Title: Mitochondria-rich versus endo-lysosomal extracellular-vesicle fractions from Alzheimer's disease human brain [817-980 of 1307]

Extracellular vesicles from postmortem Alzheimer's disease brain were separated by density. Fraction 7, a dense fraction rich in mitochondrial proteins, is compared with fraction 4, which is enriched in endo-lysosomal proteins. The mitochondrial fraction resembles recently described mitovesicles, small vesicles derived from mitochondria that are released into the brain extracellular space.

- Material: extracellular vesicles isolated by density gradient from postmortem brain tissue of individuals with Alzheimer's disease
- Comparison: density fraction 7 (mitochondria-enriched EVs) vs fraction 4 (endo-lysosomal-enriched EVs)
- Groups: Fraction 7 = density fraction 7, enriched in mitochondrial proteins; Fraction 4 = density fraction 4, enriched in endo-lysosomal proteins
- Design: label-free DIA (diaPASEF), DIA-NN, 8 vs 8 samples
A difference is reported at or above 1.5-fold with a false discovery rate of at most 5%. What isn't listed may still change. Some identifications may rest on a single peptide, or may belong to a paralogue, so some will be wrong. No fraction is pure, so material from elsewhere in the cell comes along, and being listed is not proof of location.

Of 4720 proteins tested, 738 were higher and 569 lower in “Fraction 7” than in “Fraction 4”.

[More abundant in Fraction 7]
- ARMC10, Armadillo repeat-containing protein 10 [2.4-fold, 3/3 agree]
- MSMO1, Methylsterol monooxygenase 1 [2.4-fold, 8/8 agree]
- ECI1, Enoyl-CoA delta isomerase 1, mitochondrial [2.4-fold, 7/8 agree]
- ACO2, Aconitate hydratase, mitochondrial [2.4-fold, 8/8 agree]
- SEC61A1, Protein transport protein Sec61 subunit alpha isoform 1 [2.4-fold, 5/6 agree]
- SLC4A1, Band 3 anion transport protein [2.4-fold, 8/8 agree]
- HIBADH, 3-hydroxyisobutyrate dehydrogenase, mitochondrial [2.4-fold, 7/8 agree]
- DAD1, Dolichyl-diphosphooligosaccharide--protein glycosyltransferase subunit DAD1 [2.4-fold, 5/5 agree]
- AIMP2, Aminoacyl tRNA synthase complex-interacting multifunctional protein 2 [2.4-fold, 6/7 agree]
- PITRM1, Presequence protease, mitochondrial [2.4-fold, 6/6 agree]
- SARAF, Store-operated calcium entry-associated regulatory factor [2.4-fold, 4/4 agree]
- DNAJB11, DnaJ homolog subfamily B member 11 [2.4-fold, 8/8 agree]
- FECH, Ferrochelatase, mitochondrial [2.4-fold, 8/8 agree]
- BRI3BP, BRI3-binding protein [2.4-fold, 7/7 agree]
- ASPH, Aspartyl/asparaginyl beta-hydroxylase [2.4-fold, 8/8 agree]
- HMGCL, Hydroxymethylglutaryl-CoA lyase, mitochondrial [2.4-fold, 8/8 agree]
- C1QC, Complement C1q subcomponent subunit C [2.3-fold, 8/8 agree]
- ZYG11B, Protein zyg-11 homolog B [2.3-fold, 5/5 agree]
- SOWAHA, Ankyrin repeat domain-containing protein SOWAHA [2.3-fold, 4/5 agree]
- CAAP1, Caspase activity and apoptosis inhibitor 1 [2.3-fold, 3/3 agree]
- PIGT, GPI-anchor transamidase component PIGT [2.3-fold, 7/8 agree]
- TMEM231, Transmembrane protein 231 [2.3-fold, 8/8 agree]
- HHATL, Protein-cysteine N-palmitoyltransferase HHAT-like protein [2.3-fold, 8/8 agree]
- VCAN, Versican core protein [2.3-fold, 8/8 agree]
- AUH, Methylglutaconyl-CoA hydratase, mitochondrial [2.3-fold, 7/8 agree]
- PIGM, GPI alpha-1,4-mannosyltransferase I, catalytic subunit [2.3-fold, 4/4 agree]
- ALDH1B1, Aldehyde dehydrogenase X, mitochondrial [2.3-fold, 7/7 agree]
- PIGS, GPI-anchor transamidase component PIGS [2.3-fold, 8/8 agree]
- TMEM41B, Transmembrane protein 41B [2.3-fold, 6/7 agree]
- COQ5, 2-methoxy-6-polyprenyl-1,4-benzoquinol methylase, mitochondrial [2.3-fold, 4/4 agree]
- MGP, Matrix Gla protein [2.3-fold, 4/4 agree]
- RHAG, Ammonium transporter Rh type A [2.3-fold, 7/7 agree]
- PDCD6, Programmed cell death protein 6 [2.3-fold, 8/8 agree]
- CISD2, CDGSH iron-sulfur domain-containing protein 2 [2.3-fold, 8/8 agree]
- BSCL2, Seipin [2.3-fold, 8/8 agree]
- IRAG1, Inositol 1,4,5-triphosphate receptor associated 1 [2.3-fold, 4/4 agree]
- TMEM14C, Transmembrane protein 14C [2.3-fold, 7/7 agree]
- RPN1, Dolichyl-diphosphooligosaccharide--protein glycosyltransferase subunit 1 [2.3-fold, 8/8 agree]
- DNAJB12, DnaJ homolog subfamily B member 12 [2.3-fold, 7/7 agree]
- DDOST, Dolichyl-diphosphooligosaccharide--protein glycosyltransferase 48 kDa subunit [2.3-fold, 8/8 agree]
- LYRM4, LYR motif-containing protein 4 [2.3-fold, 5/6 agree]
- TM7SF2, Delta(14)-sterol reductase TM7SF2 [2.2-fold, 6/6 agree]
- SHMT1/SHMT2, Serine hydroxymethyltransferase, cytosolic [2.2-fold, 6/6 agree]
- DLD, Dihydrolipoyl dehydrogenase, mitochondrial [2.2-fold, 8/8 agree]
- TMX1, Thioredoxin-related transmembrane protein 1 [2.2-fold, 8/8 agree]
- GOT2, Aspartate aminotransferase, mitochondrial [2.2-fold, 8/8 agree]
- NADK2, NAD kinase 2, mitochondrial [2.2-fold, 7/7 agree]
- DGUOK, Deoxyguanosine kinase, mitochondrial [2.2-fold, 6/8 agree]
- C1QB, Complement C1q subcomponent subunit B [2.2-fold, 8/8 agree]
- RPL10A, Large ribosomal subunit protein uL1 [2.2-fold, 8/8 agree]
- TMT1A, Thiol S-methyltransferase TMT1A [2.2-fold, 8/8 agree]
- ERP29, Endoplasmic reticulum resident protein 29 [2.2-fold, 8/8 agree]
- GNG2, Guanine nucleotide-binding protein G(I)/G(S)/G(O) subunit gamma-2 [2.2-fold, 6/8 agree]
- GGCX, Vitamin K-dependent gamma-carboxylase [2.2-fold, 4/5 agree]
- ABCB8, Mitochondrial potassium channel ATP-binding subunit [2.2-fold, 5/5 agree]
- H2BC12/H2BC11/H2BC17/…, Histone H2B type 1-K [2.2-fold, 8/8 agree]
- ALDH5A1, Succinate-semialdehyde dehydrogenase, mitochondrial [2.2-fold, 8/8 agree]
- ABAT, 4-aminobutyrate aminotransferase, mitochondrial [2.2-fold, 8/8 agree]
- EMC1, ER membrane protein complex subunit 1 [2.2-fold, 8/8 agree]
- KCNQ5, Potassium voltage-gated channel subfamily KQT member 5 [2.2-fold, 6/6 agree]
- STIM2, Stromal interaction molecule 2 [2.2-fold, 8/8 agree]
- H2AC4/H2AC25/H2AC6, Histone H2A type 1-B/E [2.2-fold, 5/5 agree]
- TMEM245, Transmembrane protein 245 [2.2-fold, 8/8 agree]
- ECHS1, Enoyl-CoA hydratase, mitochondrial [2.2-fold, 7/8 agree]
- ALDH3A1/ALDH3B1/ALDH3A2, Aldehyde dehydrogenase, dimeric NADP-preferring [2.2-fold, 8/8 agree]
- RPN2, Dolichyl-diphosphooligosaccharide--protein glycosyltransferase subunit 2 [2.2-fold, 8/8 agree]
- FUNDC2, FUN14 domain-containing protein 2 [2.2-fold, 7/7 agree]
- PDIA6, Protein disulfide-isomerase A6 [2.2-fold, 8/8 agree]
- SURF4, Surfeit locus protein 4 [2.2-fold, 8/8 agree]
- MAGT1, Dolichyl-diphosphooligosaccharide--protein glycosyltransferase subunit MAGT1 [2.2-fold, 6/6 agree]
- CLCC1, Chloride channel CLIC-like protein 1 [2.2-fold, 8/8 agree]
- MBOAT2, Membrane-bound glycerophospholipid O-acyltransferase 2 [2.2-fold, 8/8 agree]
- CAT, Catalase [2.1-fold, 8/8 agree]
- PRXL2A, Peroxiredoxin-like 2A [2.1-fold, 8/8 agree]
- POMGNT2, Protein O-linked-mannose beta-1,4-N-acetylglucosaminyltransferase 2 [2.1-fold, 7/8 agree]
- RANBP9, Ran-binding protein 9 [2.1-fold, 6/7 agree]
- DPY19L1, Protein C-mannosyl-transferase DPY19L1 [2.1-fold, 8/8 agree]
- FAHD2A, Oxaloacetate tautomerase FAHD2A, mitochondrial [2.1-fold, 6/7 agree]
- ITPR2, Inositol 1,4,5-trisphosphate-gated calcium channel ITPR2 [2.1-fold, 8/8 agree]
- TMEM33, Transmembrane protein 33 [2.1-fold, 8/8 agree]
- FAHD2B/FAHD2A, Oxaloacetate tautomerase FAHD2B, mitochondrial [2.1-fold, 8/8 agree]
- LYPLAL1, Lysophospholipase-like protein 1 [2.1-fold, 8/8 agree]

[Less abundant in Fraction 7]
- ANTXR1, Anthrax toxin receptor 1 [1.7-fold, 7/8 agree]
- RAB1B, Ras-related protein Rab-1B [1.7-fold, 8/8 agree]
- CPNE9/CPNE5, Copine-9 [1.7-fold, 7/8 agree]
- HAGH, Hydroxyacylglutathione hydrolase, mitochondrial [1.7-fold, 8/8 agree]
- ARMCX3, Armadillo repeat-containing X-linked protein 3 [1.7-fold, 6/8 agree]
- STX12, Syntaxin-12 [1.7-fold, 8/8 agree]
- HDHD2, Haloacid dehalogenase-like hydrolase domain-containing protein 2 [1.7-fold, 6/7 agree]
- PRDX6, Peroxiredoxin-6 [1.7-fold, 8/8 agree]
- STIP1, Stress-induced-phosphoprotein 1 [1.7-fold, 8/8 agree]
- BIN1/AMPH, Myc box-dependent-interacting protein 1 [1.7-fold, 7/8 agree]
- CYBRD1, Plasma membrane ascorbate-dependent reductase CYBRD1 [1.7-fold, 7/8 agree]
- PSMA1, Proteasome subunit alpha type-1 [1.7-fold, 8/8 agree]
- SERPINB1, Leukocyte elastase inhibitor [1.7-fold, 8/8 agree]
- AGAP2, Arf-GAP with GTPase, ANK repeat and PH domain-containing protein 2 [1.7-fold, 7/7 agree]
- SERPINF1, Pigment epithelium-derived factor [1.7-fold, 7/7 agree]
- TTYH3, Protein tweety homolog 3 [1.7-fold, 7/8 agree]
- NDRG1, Protein NDRG1 [1.7-fold, 8/8 agree]
- WDR91, WD repeat-containing protein 91 [1.7-fold, 5/6 agree]
- ADD2, Beta-adducin [1.7-fold, 8/8 agree]
- UBE2V2, Ubiquitin-conjugating enzyme E2 variant 2 [1.7-fold, 7/8 agree]
- ECE1, Endothelin-converting enzyme 1 [1.7-fold, 7/8 agree]
- METAP2, Methionine aminopeptidase 2 [1.7-fold, 8/8 agree]
- CYRIB, CYFIP-related Rac1 interactor B [1.7-fold, 7/8 agree]
- VTI1A, Vesicle transport through interaction with t-SNAREs homolog 1A [1.7-fold, 6/6 agree]
- ENTPD1, Ectonucleoside triphosphate diphosphohydrolase 1 [1.7-fold, 8/8 agree]
- PRKAR1B, cAMP-dependent protein kinase type I-beta regulatory subunit [1.7-fold, 7/7 agree]
- FKBP1A, Peptidyl-prolyl cis-trans isomerase FKBP1A [1.7-fold, 8/8 agree]
- PLCXD3, PI-PLC X domain-containing protein 3 [1.7-fold, 8/8 agree]
- MAG, Myelin-associated glycoprotein [1.7-fold, 7/8 agree]
- HPCAL1/NCALD/HPCA, Hippocalcin-like protein 1 [1.7-fold, 8/8 agree]
- INPP1, Inositol polyphosphate 1-phosphatase [1.7-fold, 6/8 agree]
- RAB12, Ras-related protein Rab-12 [1.7-fold, 7/8 agree]
- PIR, Pirin [1.7-fold, 7/7 agree]
- HEXB, Beta-hexosaminidase subunit beta [1.7-fold, 8/8 agree]
- GSTT2/GSTT2B, Glutathione S-transferase theta-2 [1.7-fold, 5/5 agree]
- SEPTIN7, Septin-7 [1.7-fold, 8/8 agree]
- SETSIP/SET, Protein SETSIP [1.7-fold, 6/8 agree]
- S100A13, Protein S100-A13 [1.7-fold, 8/8 agree]
- SRM, Spermidine synthase [1.7-fold, 6/8 agree]
- GARS1, Glycine--tRNA ligase [1.7-fold, 8/8 agree]
- CHMP5, Charged multivesicular body protein 5 [1.7-fold, 8/8 agree]
- GPRC5B, G-protein coupled receptor family C group 5 member B [1.7-fold, 7/8 agree]
- TMEM163, Transmembrane protein 163 [1.7-fold, 7/8 agree]
- SIDT1, SID1 transmembrane family member 1 [1.7-fold, 6/7 agree]
- CHL1, Neural cell adhesion molecule L1-like protein [1.7-fold, 7/8 agree]
- VAPA, Vesicle-associated membrane protein-associated protein A [1.7-fold, 8/8 agree]
- BPNT1, 3'(2'),5'-bisphosphate nucleotidase 1 [1.7-fold, 8/8 agree]
- RHOG, Rho-related GTP-binding protein RhoG [1.7-fold, 7/8 agree]
- DPYSL3, Dihydropyrimidinase-related protein 3 [1.7-fold, 8/8 agree]
- UBE2L3, Ubiquitin-conjugating enzyme E2 L3 [1.7-fold, 8/8 agree]
- ME1, NADP-dependent malic enzyme [1.7-fold, 7/8 agree]
- LDHB, L-lactate dehydrogenase B chain [1.7-fold, 8/8 agree]
- GSS, Glutathione synthetase [1.7-fold, 8/8 agree]
- PGM1, Phosphoglucomutase-1 [1.7-fold, 8/8 agree]
- CALM1/CALM2/CALM3, Calmodulin-1 [1.7-fold, 7/8 agree]
- PSMB3, Proteasome subunit beta type-3 [1.7-fold, 6/8 agree]
- AASDHPPT, L-aminoadipate-semialdehyde dehydrogenase-phosphopantetheinyl transferase [1.7-fold, 8/8 agree]
- PPAT, Amidophosphoribosyltransferase [1.7-fold, 8/8 agree]
- ITGA5, Integrin alpha-5 [1.7-fold, 7/8 agree]
- AGA, N(4)-(beta-N-acetylglucosaminyl)-L-asparaginase [1.7-fold, 7/7 agree]
- CP, Ceruloplasmin [1.7-fold, 8/8 agree]
- LHPP, Phospholysine phosphohistidine inorganic pyrophosphate phosphatase [1.7-fold, 8/8 agree]
- CCNY, Cyclin-Y [1.7-fold, 7/8 agree]
- HLA-B, HLA class I histocompatibility antigen, B alpha chain [1.7-fold, 7/8 agree]
- TAGLN, Transgelin [1.7-fold, 6/8 agree]
- GNAI1, Guanine nucleotide-binding protein G(i) subunit alpha-1 [1.7-fold, 6/8 agree]
- CYFIP1/CYFIP2, Cytoplasmic FMR1-interacting protein 1 [1.7-fold, 8/8 agree]
- PTGR1, Prostaglandin reductase 1 [1.6-fold, 7/8 agree]
- FAM234B, Protein FAM234B [1.6-fold, 8/8 agree]
- BTN2A1, Butyrophilin subfamily 2 member A1 [1.6-fold, 8/8 agree]
- STXBP1, Syntaxin-binding protein 1 [1.6-fold, 8/8 agree]
- SEPTIN11, Septin-11 [1.6-fold, 8/8 agree]
- MTCL3, Microtubule cross-linking factor 3 [1.6-fold, 7/8 agree]
- NUDT5, ADP-sugar pyrophosphatase [1.6-fold, 8/8 agree]
- PGD, 6-phosphogluconate dehydrogenase, decarboxylating [1.6-fold, 7/8 agree]
- ATP2B3, Plasma membrane calcium-transporting ATPase 3 [1.6-fold, 8/8 agree]
- NCOA7, Nuclear receptor coactivator 7 [1.6-fold, 7/8 agree]
- MDH1, Malate dehydrogenase, cytoplasmic [1.6-fold, 6/8 agree]
- SEPTIN6/SEPTIN11, Septin-6 [1.6-fold, 7/8 agree]
- PCMT1, Protein-L-isoaspartate(D-aspartate) O-methyltransferase [1.6-fold, 8/8 agree]
- GNB1, Guanine nucleotide-binding protein G(I)/G(S)/G(T) subunit beta-1 [1.6-fold, 8/8 agree]
- WDR37, WD repeat-containing protein 37 [1.6-fold, 8/8 agree]